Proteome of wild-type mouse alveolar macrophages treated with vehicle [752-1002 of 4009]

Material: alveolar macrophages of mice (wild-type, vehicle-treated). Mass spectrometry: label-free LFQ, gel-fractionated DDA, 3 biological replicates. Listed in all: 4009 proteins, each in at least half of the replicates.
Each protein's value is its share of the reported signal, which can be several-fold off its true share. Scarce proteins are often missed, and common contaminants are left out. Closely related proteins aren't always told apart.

752. Rap1b, Ras-related protein Rap-1b [Q99JI6] [0.016%]
753. Pld4, 5'-3' exonuclease PLD4 [Q8BG07] [0.016%]
754. Rab21, Ras-related protein Rab-21 [P35282] [0.015%]
755. Abce1, ATP-binding cassette sub-family E member 1 [P61222] [0.015%]
756. B2m, Beta-2-microglobulin [P01887] [0.015%]
757. Gm2a, Ganglioside GM2 activator [Q60648] [0.015%]
758. Ncf1, Neutrophil cytosol factor 1 [Q09014] [0.015%]
759. Rock2, Rho-associated protein kinase 2 [P70336] [0.015%]
760. Sdhb, Succinate dehydrogenase [ubiquinone] iron-sulfur subunit, mitochondrial [Q9CQA3] [0.015%]
761. Upf1, Regulator of nonsense transcripts 1 [Q9EPU0] [0.015%]
762. Tmem33, Transmembrane protein 33 [Q9CR67] [0.015%]
763. Rnf181, E3 ubiquitin-protein ligase RNF181 [Q9CY62] [0.015%]
764. Ermp1, Endoplasmic reticulum metallopeptidase 1 [Q3UVK0] [0.015%]
765. Stk10, Serine/threonine-protein kinase 10 [O55098] [0.015%]
766. Nono, Non-POU domain-containing octamer-binding protein [Q99K48] [0.015%]
767. Syne2, Nesprin-2 [Q6ZWQ0] [0.015%]
768. Kars1, Lysine--tRNA ligase [Q99MN1] [0.015%]
769. Pepd, Xaa-Pro dipeptidase [Q11136] [0.015%]
770. Pea15, Astrocytic phosphoprotein PEA-15 [Q62048] [0.015%]
771. Sdcbp, Syntenin-1 [O08992] [0.015%]
772. Psmc4, 26S proteasome regulatory subunit 6B [P54775] [0.015%]
773. Srsf1, Serine/arginine-rich splicing factor 1 [Q6PDM2] [0.015%]
774. Fgb, Fibrinogen beta chain [Q8K0E8] [0.015%]
775. Anxa7, Annexin A7 [Q07076] [0.015%]
776. Aldh3a2, Aldehyde dehydrogenase family 3 member A2 [P47740] [0.015%]
777. Fkbp2, Peptidyl-prolyl cis-trans isomerase FKBP2 [P45878] [0.015%]
778. Il1rn, Interleukin-1 receptor antagonist protein [P25085] [0.015%]
779. Tubb4b, Tubulin beta-4B chain [P68372] [0.015%]
780. Arhgap25, Rho GTPase-activating protein 25 [Q8BYW1] [0.015%]
781. Trpv2, Transient receptor potential cation channel subfamily V member 2 [Q9WTR1] [0.015%]
782. Nup210, Nuclear pore membrane glycoprotein 210 [Q9QY81] [0.015%]
783. Eif3d, Eukaryotic translation initiation factor 3 subunit D [O70194] [0.015%]
784. Tmed9, Transmembrane emp24 domain-containing protein 9 [Q99KF1] [0.015%]
785. Glod4, Glyoxalase domain-containing protein 4 [Q9CPV4] [0.015%]
786. Dlst, Dihydrolipoyllysine-residue succinyltransferase component of 2-oxoglutarate dehydrogenase complex, mitochondrial [Q9D2G2] [0.015%]
787. Pcmt1, Protein-L-isoaspartate(D-aspartate) O-methyltransferase [P23506] [0.015%]
788. Csrp1, Cysteine and glycine-rich protein 1 [P97315] [0.015%]
789. Aldoc, Fructose-bisphosphate aldolase C [P05063] [0.015%]
790. Ddb1, DNA damage-binding protein 1 [Q3U1J4] [0.014%]
791. Sacm1l, Phosphatidylinositol-3-phosphatase SAC1 [Q9EP69] [0.014%]
792. Card11, Caspase recruitment domain-containing protein 11 [Q8CIS0] [0.014%]
793. Tmx3, Protein disulfide-isomerase TMX3 [Q8BXZ1] [0.014%]
794. Cisd1, CDGSH iron-sulfur domain-containing protein 1 [Q91WS0] [0.014%]
795. Eif2s1, Eukaryotic translation initiation factor 2 subunit 1 [Q6ZWX6] [0.014%]
796. Cisd2, CDGSH iron-sulfur domain-containing protein 2 [Q9CQB5] [0.014%]
797. Ptk2b, Protein-tyrosine kinase 2-beta [Q9QVP9] [0.014%]
798. Pi4ka, Phosphatidylinositol 4-kinase alpha [E9Q3L2] [0.014%]
799. Nans, N-acetylneuraminate-9-phosphate synthase [Q99J77] [0.014%]
800. Atg7, Ubiquitin-like modifier-activating enzyme ATG7 [Q9D906] [0.014%]
801. Uqcrfs1, Cytochrome b-c1 complex subunit Rieske, mitochondrial [Q9CR68] [0.014%]
802. Vamp8, Vesicle-associated membrane protein 8 [O70404] [0.014%]
803. Otub1, Ubiquitin thioesterase OTUB1 [Q7TQI3] [0.014%]
804. Gmds, GDP-mannose 4,6 dehydratase [Q8K0C9] [0.014%]
805. Prkar2b, cAMP-dependent protein kinase type II-beta regulatory subunit [P31324] [0.014%]
806. Nars1, Asparagine--tRNA ligase, cytoplasmic [Q8BP47] [0.014%]
807. Ola1, Obg-like ATPase 1 [Q9CZ30] [0.014%]
808. Fgr, Tyrosine-protein kinase Fgr [P14234] [0.014%]
809. Polr2a, DNA-directed RNA polymerase II subunit RPB1 [P08775] [0.014%]
810. Actr1a, Alpha-centractin [P61164] [0.014%]
811. Snx27, Sorting nexin-27 [Q3UHD6] [0.014%]
812. Fis1, Mitochondrial fission 1 protein [Q9CQ92] [0.014%]
813. Psmd6, 26S proteasome non-ATPase regulatory subunit 6 [Q99JI4] [0.014%]
814. Psmd7, 26S proteasome non-ATPase regulatory subunit 7 [P26516] [0.014%]
815. Cyc1, Cytochrome c1, heme protein, mitochondrial [Q9D0M3] [0.014%]
816. Sirpa, Tyrosine-protein phosphatase non-receptor type substrate 1 [P97797] [0.014%]
817. Txndc17, Thioredoxin domain-containing protein 17 [Q9CQM5] [0.014%]
818. Pdhb, Pyruvate dehydrogenase E1 component subunit beta, mitochondrial [Q9D051] [0.014%]
819. Hsd17b10, 3-hydroxyacyl-CoA dehydrogenase type-2 [O08756] [0.014%]
820. Acot13, Acyl-coenzyme A thioesterase 13 [Q9CQR4] [0.014%]
821. H1-1, Histone H1.1 [P43275] [0.014%]
822. Myadm, Myeloid-associated differentiation marker [O35682] [0.014%]
823. Dctn2, Dynactin subunit 2 [Q99KJ8] [0.014%]
824. Apobr, Apolipoprotein B receptor [Q8VBT6] [0.013%]
825. Plod3, Multifunctional procollagen lysine hydroxylase and glycosyltransferase LH3 [Q9R0E1] [0.013%]
826. Fbl, rRNA 2'-O-methyltransferase fibrillarin [P35550] [0.013%]
827. Apex1, DNA repair nuclease/redox regulator APEX1 [P28352] [0.013%]
828. Oxct1, Succinyl-CoA:3-ketoacid coenzyme A transferase 1, mitochondrial [Q9D0K2] [0.013%]
829. Eci1, Enoyl-CoA delta isomerase 1, mitochondrial [P42125] [0.013%]
830. Hvcn1, Voltage-gated hydrogen channel 1 [Q3U2S8] [0.013%]
831. Camk1, Calcium/calmodulin-dependent protein kinase type 1 [Q91YS8] [0.013%]
832. Ndufa8, NADH dehydrogenase [ubiquinone] 1 alpha subcomplex subunit 8 [Q9DCJ5] [0.013%]
833. Nudt21, Cleavage and polyadenylation specificity factor subunit 5 [Q9CQF3] [0.013%]
834. Abcc5, ATP-binding cassette sub-family C member 5 [Q9R1X5] [0.013%]
835. Arhgef2, Rho guanine nucleotide exchange factor 2 [Q60875] [0.013%]
836. Cyb5b, Cytochrome b5 type B [Q9CQX2] [0.013%]
837. Gspt1, Eukaryotic peptide chain release factor GTP-binding subunit ERF3A [Q8R050] [0.013%]
838. Cast, Calpastatin [P51125] [0.013%]
839. Prcp, Lysosomal Pro-X carboxypeptidase [Q7TMR0] [0.013%]
840. Ap1g1, AP-1 complex subunit gamma-1 [P22892] [0.013%]
841. Eif4a3, Eukaryotic initiation factor 4A-III [Q91VC3] [0.013%]
842. Ankfy1, Rabankyrin-5 [Q810B6] [0.013%]
843. Mlec, Malectin [Q6ZQI3] [0.013%]
844. Ube2i, SUMO-conjugating enzyme UBC9 [P63280] [0.013%]
845. Syne1, Nesprin-1 [Q6ZWR6] [0.013%]
846. Btk, Tyrosine-protein kinase BTK [P35991] [0.013%]
847. Cpt2, Carnitine O-palmitoyltransferase 2, mitochondrial [P52825] [0.013%]
848. Hadh, Hydroxyacyl-coenzyme A dehydrogenase, mitochondrial [Q61425] [0.013%]
849. Ppp1ca, Serine/threonine-protein phosphatase PP1-alpha catalytic subunit [P62137] [0.013%]
850. Tnfaip2, Tumor necrosis factor alpha-induced protein 2 [Q61333] [0.013%]
851. Pigt, GPI-anchor transamidase component PIGT [Q8BXQ2] [0.013%]
852. Mtch2, Mitochondrial carrier homolog 2 [Q791V5] [0.013%]
853. Arfgap3, ADP-ribosylation factor GTPase-activating protein 3 [Q9D8S3] [0.012%]
854. Stx7, Syntaxin-7 [O70439] [0.012%]
855. Lars1, Leucine--tRNA ligase, cytoplasmic [Q8BMJ2] [0.012%]
856. Snrpb/Snrpn, Small nuclear ribonucleoprotein-associated protein B [P27048] [0.012%]
857. Nap1l1, Nucleosome assembly protein 1-like 1 [P28656] [0.012%]
858. Ahcy, Adenosylhomocysteinase [P50247] [0.012%]
859. Stt3a, Dolichyl-diphosphooligosaccharide--protein glycosyltransferase subunit STT3A [P46978] [0.012%]
860. Ppp2ca/Ppp2cb, Serine/threonine-protein phosphatase 2A catalytic subunit alpha isoform [P63330] [0.012%]
861. Spr, Sepiapterin reductase [Q64105] [0.012%]
862. Cbr1, Carbonyl reductase [NADPH] 1 [P48758] [0.012%]
863. Echs1, Enoyl-CoA hydratase, mitochondrial [Q8BH95] [0.012%]
864. Inpp5d, Phosphatidylinositol 3,4,5-trisphosphate 5-phosphatase 1 [Q9ES52] [0.012%]
865. Hpx, Hemopexin [Q91X72] [0.012%]
866. Dmxl2, DmX-like protein 2 [Q8BPN8] [0.012%]
867. Colgalt1, Procollagen galactosyltransferase 1 [Q8K297] [0.012%]
868. Gmfb, Glia maturation factor beta [Q9CQI3] [0.012%]
869. Eif3e, Eukaryotic translation initiation factor 3 subunit E [P60229] [0.012%]
870. Map2k1, Dual specificity mitogen-activated protein kinase kinase 1 [P31938] [0.012%]
871. Manba, Beta-mannosidase [Q8K2I4] [0.012%]
872. Glipr2, Golgi-associated plant pathogenesis-related protein 1 [Q9CYL5] [0.012%]
873. Ipo5, Importin-5 [Q8BKC5] [0.012%]
874. Cpne1, Copine-1 [Q8C166] [0.012%]
875. Eif3f, Eukaryotic translation initiation factor 3 subunit F [Q9DCH4] [0.012%]
876. Eif3i, Eukaryotic translation initiation factor 3 subunit I [Q9QZD9] [0.012%]
877. Ctsl, Procathepsin L [P06797] [0.012%]
878. Asl, Argininosuccinate lyase [Q91YI0] [0.012%]
879. Tbxas1, Thromboxane-A synthase [P36423] [0.012%]
880. Api5, Apoptosis inhibitor 5 [O35841] [0.012%]
881. Naa50, N-alpha-acetyltransferase 50 [Q6PGB6] [0.012%]
882. Il18, Interleukin-18 [P70380] [0.012%]
883. Diaph2, Protein diaphanous homolog 2 [O70566] [0.012%]
884. Ces1d, Carboxylesterase 1D [Q8VCT4] [0.012%]
885. Washc5, WASH complex subunit 5 [Q8C2E7] [0.012%]
886. Glrx3, Glutaredoxin-3 [Q9CQM9] [0.012%]
887. Eif3k, Eukaryotic translation initiation factor 3 subunit K [Q9DBZ5] [0.012%]
888. Ndufa4, Cytochrome c oxidase subunit NDUFA4 [Q62425] [0.012%]
889. Rpl29, Large ribosomal subunit protein eL29 [P47915] [0.012%]
890. Rbm8a, RNA-binding protein 8A [Q9CWZ3] [0.012%]
891. Dcps, m7GpppX diphosphatase [Q9DAR7] [0.012%]
892. Txnl1, Thioredoxin-like protein 1 [Q8CDN6] [0.012%]
893. Hnrnpa0, Heterogeneous nuclear ribonucleoprotein A0 [Q9CX86] [0.012%]
894. Psmc1, 26S proteasome regulatory subunit 4 [P62192] [0.012%]
895. Ube2k, Ubiquitin-conjugating enzyme E2 K [P61087] [0.012%]
896. Ruvbl2, RuvB-like 2 [Q9WTM5] [0.012%]
897. Ap1m1, AP-1 complex subunit mu-1 [P35585] [0.011%]
898. Srsf7, Serine/arginine-rich splicing factor 7 [Q8BL97] [0.011%]
899. Commd3, COMM domain-containing protein 3 [Q63829] [0.011%]
900. Fdps, Farnesyl pyrophosphate synthase [Q920E5] [0.011%]
901. Cse1l, Exportin-2 [Q9ERK4] [0.011%]
902. Hsph1, Heat shock protein 105 kDa [Q61699] [0.011%]
903. Nsfl1c, NSFL1 cofactor p47 [Q9CZ44] [0.011%]
904. Sdf2l1, Stromal cell-derived factor 2-like protein 1 [Q9ESP1] [0.011%]
905. Sarnp, SAP domain-containing ribonucleoprotein [Q9D1J3] [0.011%]
906. Hp1bp3, Heterochromatin protein 1-binding protein 3 [Q3TEA8] [0.011%]
907. Hdgf, Hepatoma-derived growth factor [P51859] [0.011%]
908. Tbc1d9b, TBC1 domain family member 9B [Q5SVR0] [0.011%]
909. Soat1, Sterol O-acyltransferase 1 [Q61263] [0.011%]
910. Get3, ATPase GET3 [O54984] [0.011%]
911. Snrpe, Small nuclear ribonucleoprotein E [P62305] [0.011%]
912. Psmd12, 26S proteasome non-ATPase regulatory subunit 12 [Q9D8W5] [0.011%]
913. Lypla2, Acyl-protein thioesterase 2 [Q9WTL7] [0.011%]
914. Uap1l1, UDP-N-acetylhexosamine pyrophosphorylase-like protein 1 [Q3TW96] [0.011%]
915. Dbi, Acyl-CoA-binding protein [P31786] [0.011%]
916. Psmb9, Proteasome subunit beta type-9 [P28076] [0.011%]
917. Cnpy2, Protein canopy homolog 2 [Q9QXT0] [0.011%]
918. Vac14, Protein VAC14 homolog [Q80WQ2] [0.011%]
919. Fubp1, Far upstream element-binding protein 1 [Q91WJ8] [0.011%]
920. Ruvbl1, RuvB-like 1 [P60122] [0.011%]
921. Eif2s2, Eukaryotic translation initiation factor 2 subunit 2 [Q99L45] [0.011%]
922. Idi1, Isopentenyl-diphosphate Delta-isomerase 1 [P58044] [0.011%]
923. Mgll, Monoglyceride lipase [O35678] [0.011%]
924. Il16, Pro-interleukin-16 [O54824] [0.011%]
925. Mogs, Mannosyl-oligosaccharide glucosidase [Q80UM7] [0.011%]
926. Lmnb2, Lamin-B2 [P21619] [0.011%]
927. B4galnt1, Beta-1,4 N-acetylgalactosaminyltransferase 1 [Q09200] [0.011%]
928. Erp44, Endoplasmic reticulum resident protein 44 [Q9D1Q6] [0.011%]
929. Tomm34, Mitochondrial import receptor subunit TOM34 [Q9CYG7] [0.011%]
930. Rexo2, Oligoribonuclease, mitochondrial [Q9D8S4] [0.011%]
931. Tor1aip1, Torsin-1A-interacting protein 1 [Q921T2] [0.011%]
932. Surf4, Surfeit locus protein 4 [Q64310] [0.011%]
933. Esyt2, Extended synaptotagmin-2 [Q3TZZ7] [0.011%]
934. Vrk1, Serine/threonine-protein kinase VRK1 [Q80X41] [0.011%]
935. Elmo2, Engulfment and cell motility protein 2 [Q8BHL5] [0.011%]
936. Ykt6, Synaptobrevin homolog YKT6 [Q9CQW1] [0.011%]
937. Stat3, Signal transducer and activator of transcription 3 [P42227] [0.011%]
938. Man2a1, Alpha-mannosidase 2 [P27046] [0.011%]
939. Cox5b, Cytochrome c oxidase subunit 5B, mitochondrial [P19536] [0.011%]
940. S100a11, Protein S100-A11 [P50543] [0.011%]
941. Pdcd6, Programmed cell death protein 6 [P12815] [0.011%]
942. Chd4, Chromodomain-helicase-DNA-binding protein 4 [Q6PDQ2] [0.011%]
943. Arf6, ADP-ribosylation factor 6 [P62331] [0.011%]
944. Hnrnpul1, Heterogeneous nuclear ribonucleoprotein U-like protein 1 [Q8VDM6] [0.011%]
945. Ndufa13, NADH dehydrogenase [ubiquinone] 1 alpha subcomplex subunit 13 [Q9ERS2] [0.011%]
946. Sub1, Activated RNA polymerase II transcriptional coactivator p15 [P11031] [0.01%]
947. Ncstn, Nicastrin [P57716] [0.01%]
948. Hk2, Hexokinase-2 [O08528] [0.01%]
949. Atxn10, Ataxin-10 [P28658] [0.01%]
950. Cope, Coatomer subunit epsilon [O89079] [0.01%]
951. Gpx4, Phospholipid hydroperoxide glutathione peroxidase GPX4 [O70325] [0.01%]
952. Psap, Prosaposin [Q61207] [0.01%]
953. Cbx3, Chromobox protein homolog 3 [P23198] [0.01%]
954. Ranbp2, E3 SUMO-protein ligase RanBP2 [Q9ERU9] [0.01%]
955. Ndufa12, NADH dehydrogenase [ubiquinone] 1 alpha subcomplex subunit 12 [Q7TMF3] [0.01%]
956. Dhx29, ATP-dependent RNA helicase DHX29 [Q6PGC1] [0.01%]
957. Iars2, Isoleucine--tRNA ligase, mitochondrial [Q8BIJ6] [0.01%]
958. Eif3h, Eukaryotic translation initiation factor 3 subunit H [Q91WK2] [0.01%]
959. Etf1, Eukaryotic peptide chain release factor subunit 1 [Q8BWY3] [0.01%]
960. Ak2, Adenylate kinase 2, mitochondrial [Q9WTP6] [0.01%]
961. Mars1, Methionine--tRNA ligase, cytoplasmic [Q68FL6] [0.01%]
962. Itpr2, Inositol 1,4,5-trisphosphate-gated calcium channel ITPR2 [Q9Z329] [0.01%]
963. Atp2b1, Plasma membrane calcium-transporting ATPase 1 [G5E829] [0.01%]
964. Serbp1, SERPINE1 mRNA-binding protein 1 [Q9CY58] [0.01%]
965. Clec7a, C-type lectin domain family 7 member A [Q6QLQ4] [0.01%]
966. Ndufa6, NADH dehydrogenase [ubiquinone] 1 alpha subcomplex subunit 6 [Q9CQZ5] [0.01%]
967. Rps27l, Small ribosomal subunit protein eS27-like [Q6ZWY3] [0.01%]
968. Pafah1b1, Platelet-activating factor acetylhydrolase IB subunit beta [P63005] [0.01%]
969. Huwe1, E3 ubiquitin-protein ligase HUWE1 [Q7TMY8] [0.01%]
970. Vps16, Vacuolar protein sorting-associated protein 16 homolog [Q920Q4] [0.01%]
971. Pdxk, Pyridoxal kinase [Q8K183] [0.01%]
972. Magoh/Magohb, Protein mago nashi homolog [P61327] [0.01%]
973. Pdha1, Pyruvate dehydrogenase E1 component subunit alpha, somatic form, mitochondrial [P35486] [0.01%]
974. Rtn1, Reticulon-1 [Q8K0T0] [0.01%]
975. Lrpap1, Alpha-2-macroglobulin receptor-associated protein [P55302] [0.01%]
976. Hck, Tyrosine-protein kinase HCK [P08103] [0.01%]
977. Nomo1, BOS complex subunit NOMO1 [Q6GQT9] [0.01%]
978. Pdlim5, PDZ and LIM domain protein 5 [Q8CI51] [0.01%]
979. Vapa, Vesicle-associated membrane protein-associated protein A [Q9WV55] [0.01%]
980. Nlrx1, NLR family member X1 [Q3TL44] [0.01%]
981. Cluh, Clustered mitochondria protein homolog [Q5SW19] [0.01%]
982. Napa, Alpha-soluble NSF attachment protein [Q9DB05] [0.01%]
983. Ero1a, ERO1-like protein alpha [Q8R180] [0.01%]
984. Nop58, Nucleolar protein 58 [Q6DFW4] [0.01%]
985. Smc3, Structural maintenance of chromosomes protein 3 [Q9CW03] [0.01%]
986. Lap3, Cytosol aminopeptidase [Q9CPY7] [0.01%]
987. Myo5a, Unconventional myosin-Va [Q99104] [0.01%]
988. Ugt1a7, UDP-glucuronosyltransferase 1A7 [Q6ZQM8] [0.01%]
989. Bzw1, eIF5-mimic protein 2 [Q9CQC6] [0.01%]
990. Impa1, Inositol monophosphatase 1 [O55023] [0.01%]
991. Dnajb11, DnaJ homolog subfamily B member 11 [Q99KV1] [0.01%]
992. Emc8, ER membrane protein complex subunit 8 [O70378] [0.0099%]
993. Atl3, Atlastin-3 [Q91YH5] [0.0099%]
994. Supt16h, FACT complex subunit SPT16 [Q920B9] [0.0099%]
995. Gatd1, Glutamine amidotransferase-like class 1 domain-containing protein 1 [Q8BFQ8] [0.0099%]
996. Psmd8, 26S proteasome non-ATPase regulatory subunit 8 [Q9CX56] [0.0099%]
997. Uba2, SUMO-activating enzyme subunit 2 [Q9Z1F9] [0.0098%]
998. Anp32b, Acidic leucine-rich nuclear phosphoprotein 32 family member B [Q9EST5] [0.0098%]
999. Srsf2, Serine/arginine-rich splicing factor 2 [Q62093] [0.0098%]
1000. Hspa12a, Heat shock 70 kDa protein 12A [Q8K0U4] [0.0098%]
1001. Srp68, Signal recognition particle subunit SRP68 [Q8BMA6] [0.0098%]
1002. Stmn1, Stathmin [P54227] [0.0097%]